## Eif5b, Eukaryotic translation initiation factor 5B in Rattus norvegicus

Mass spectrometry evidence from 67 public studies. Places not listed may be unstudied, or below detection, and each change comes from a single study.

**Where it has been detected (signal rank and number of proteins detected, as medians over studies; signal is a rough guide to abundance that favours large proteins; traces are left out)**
- RCS cells | #270 of 3400 (1 study)
- heart primordium | #510 of 7200 (1 study)
- primitive heart tube | #580 of 7100 (1 study)
- INS-1 cells | #500 of 5000 (1 study)
- INS-1E cells | #570 of 6300 (2 studies, 400 to 730)
- neurointermediate lobe of pituitary | #620 of 7400 (2 studies, 410 to 830)
- INS-1 832/13 cells | #470 of 3200 (1 study)
- astrocytes | #630 of 3700 (1 study)
- thymus | #670 of 3800 (1 study)
- NR8383 cells | #680 of 3700 (2 studies, 600 to 770)
- cardiomyocyte-neuron co-culture | #580 of 2500 (1 study)
- spermatocytes | #820 of 4300 (1 study)
- spermatids | #810 of 4200 (1 study)
- lateral septum | #780 of 3800 (1 study)
- prostate | #870 of 3900 (1 study)
- cardiomyocytes | #970 of 4200 (2 studies, 820 to 1100)
- Sertoli cells | #1100 of 4400 (1 study)
- NR8383 macrophages | #610 of 1300 (1 study)
- cultured neuronal cells | #1400 of 6300 (1 study)
- cardiac fibroblasts | #990 of 2800 (1 study)
- submandibular gland | #1400 of 4700 (1 study)
- testis | #1100 of 3000 (4 studies, 1000 to 1400)
- oligodendrocyte precursor cells | #1200 of 3400 (1 study)
- left atrium | #1500 of 5600 (1 study)
- right ventricle | #1500 of 5300 (1 study)
- left ventricle | #1500 of 5400 (1 study)
- right atrium | #1600 of 5700 (1 study)
- bone marrow mesenchymal stromal cells | #1900 of 7300 (1 study)
- cortical neurons | #1300 of 3300 (2 studies, 1200 to 1400)
- spleen | #1200 of 2600 (1 study)
- spinal cord | #1800 of 6200 (3 studies, 1100 to 3000)
- liver | #1400 of 3300 (10 studies, middle half 1200 to 1400)
- primary hepatocytes | #1100 of 2200 (1 study)
- C6 cells | #900 of 1300 (1 study)
- lung | #1800 of 5100 (3 studies, 1400 to 1900)
- kidney tubules | #2000 of 5900 (1 study)
- glomerulus | #2100 of 6200 (1 study)
- heart | #1900 of 4600 (3 studies, 1400 to 2500)
- PC12 cells | #1700 of 3600 (3 studies, 400 to 2300)
- skeletal muscle | #1500 of 2600 (2 studies, 1200 to 1800)
- kidney | #1600 of 2900 (5 studies, 1500 to 2000)
- heart ventricle | #1500 of 2100 (1 study)
- brain | #1800 of 3200 (3 studies, 1400 to 2700)
- frontal cortex | #2600 of 5800 (2 studies, 2200 to 3000)
- heart left ventricle | #2000 of 3300 (2 studies, 1900 to 2100)
- hippocampus | #2800 of 5600 (5 studies, 1900 to 3600)
- trigeminal ganglion | #2700 of 4800 (1 study)
- cerebellum molecular layer | #2800 of 5100 (1 study)
- atrial cardiomyocytes | #2700 of 4400 (1 study)
- cerebellar white matter | #2800 of 4900 (1 study)

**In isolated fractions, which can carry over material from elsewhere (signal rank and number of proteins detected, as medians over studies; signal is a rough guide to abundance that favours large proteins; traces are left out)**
- INS-1E cells, membranes | #460 of 9300 (1 study)
- INS-1E cells, cytoplasm | #810 of 6800 (1 study)
- INS-1E cells, nucleus | #990 of 9300 (1 study)

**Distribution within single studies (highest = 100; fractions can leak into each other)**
- testis 100, spleen 60, skeletal muscle 53, liver 50, down to heart 24

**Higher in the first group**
- 7-day myotubes vs undifferentiated myoblasts, in membrane-enriched fraction of rat L6 myoblast cell line differentiated into myotubes: 1.4-fold (n=3)

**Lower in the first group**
- nanoceria vs untreated, in rat H9c2 myoblast cells: 4.7-fold (n=3)

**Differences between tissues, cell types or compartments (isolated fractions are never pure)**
- skeletal muscle vs heart, in Rattus norvegicus: 2.4-fold higher (n=8, technical repeats)
- testis vs liver, both fresh frozen, in Rattus norvegicus: 1.7-fold higher (n=4)
- testis vs kidney, in Rattus norvegicus: 1.6-fold higher (n=4)
- testis vs liver, in Rattus norvegicus: 1.7-fold higher (n=3)

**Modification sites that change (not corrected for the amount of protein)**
- S183 phosphorylation (B2GUV7): hyperosmotic stress vs untreated, in differentiated rat L6 myotubes: 1.7-fold higher (n=3)
- S187 phosphorylation (B2GUV7): hyperosmotic stress vs untreated, in differentiated rat L6 myotubes: 1.7-fold higher (n=3)
- S209 phosphorylation (B2GUV7): thapsigargin vs untreated, in differentiated rat L6 myotubes: 1.6-fold higher (n=4)
- S209 phosphorylation (B2GUV7): hyperosmotic stress vs untreated, in differentiated rat L6 myotubes: 3-fold higher (n=3)
- S215 phosphorylation (B2GUV7): myocardial hypertrophy and fibrosis model vs control, in rat cardiac cells in an in vitro model of myocardial hypertrophy and fibrosis: 1.8-fold lower (n=3)
- T212 phosphorylation (B2GUV7): thapsigargin vs untreated, in differentiated rat L6 myotubes: quantified only in thapsigargin (n=4)
- T287 phosphorylation (B2GUV7): aripiprazole vs untreated, in differentiated rat L6 myotubes: 1.8-fold lower (n=4)